## DLL1 (Delta-like protein 1), Homo sapiens

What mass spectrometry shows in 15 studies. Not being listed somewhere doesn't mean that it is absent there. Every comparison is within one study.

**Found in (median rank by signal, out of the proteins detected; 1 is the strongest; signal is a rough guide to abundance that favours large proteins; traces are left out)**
- COR-L24 cells: #2800 of 8500 (1 study)
- iPSC-derived cardiomyocytes: #3300 of 6000 (1 study)
- keratinocytes: #2600 of 3800 (1 study)
- 22Rv1 cells: #4800 of 7300 (1 study)
- iPSC-derived neural cells: #5700 of 8300 (1 study)

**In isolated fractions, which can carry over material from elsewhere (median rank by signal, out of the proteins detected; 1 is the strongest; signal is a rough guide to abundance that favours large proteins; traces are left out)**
- keratinocytes, culture medium: #260 of 1400 (2 studies, 180 to 340)

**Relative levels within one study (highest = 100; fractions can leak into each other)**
- TALL-104 cells 100, COG-LL-394h cells 72, SEM cells 55, MOLT-16 cells 50, down to ALL-SIL cells 6
- COR-L24 cells 100, TT cells 1

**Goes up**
- TGS1 knockdown vs control shRNA, in human acute myeloid leukaemia cells: 3.1× (n=3)
- MG132 vs DMSO in complete medium, in human HEK293T cells: 2.5× (n=4)
- MG132 vs DMSO in cysteine-free medium, in human HEK293T cells: 2.8× (n=4)
- LYSET knockout vs wild type, in lysosomes purified from human HEK293T cells: 5× (n=3)
- day 1 vs day 0 of neuronal differentiation, in H9 human embryonic stem cells differentiating into induced neurons by NGN2 induction: 9.5× (n=2)
- day 2 vs day 0 of neuronal differentiation, in H9 human embryonic stem cells differentiating into induced neurons by NGN2 induction: 3.8× (n=2)
- day 4 vs day 0 of neuronal differentiation, in H9 human embryonic stem cells differentiating into induced neurons by NGN2 induction: 3.9× (n=2)
- day 6 vs day 0 of neuronal differentiation, in H9 human embryonic stem cells differentiating into induced neurons by NGN2 induction: 5.6× (n=2); this study has 3 more such comparisons
- day 1 vs day 0 of doxycycline-induced NGN3 differentiation, in human NGN3-inducible iPSC-derived neurons (NGN3m line) differentiated in culture: quantified only in Day 1 (n=3)
- squamous cell carcinoma vs adenocarcinoma, in early-stage non-small cell lung cancer tumours: 1.6× (n=32)
- large cell neuroendocrine carcinoma vs adenocarcinoma, in early-stage non-small cell lung cancer tumours: 3.5× (n=10)
- recipients 4 weeks after transplantation vs donors before transplantation, in urine of people in living kidney transplantation: 4.5× (n=23)

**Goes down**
- TGFb1 (20 ng/ml, 5 h) vs untreated, both with control siRNA, in conditioned medium of immortalized Duchenne muscular dystrophy human myotubes: 12× (n=3)
- TGFb1 (20 ng/ml, 5 h) vs untreated, both with SETDB1 knockdown, in conditioned medium of immortalized Duchenne muscular dystrophy human myotubes: 12× (n=3)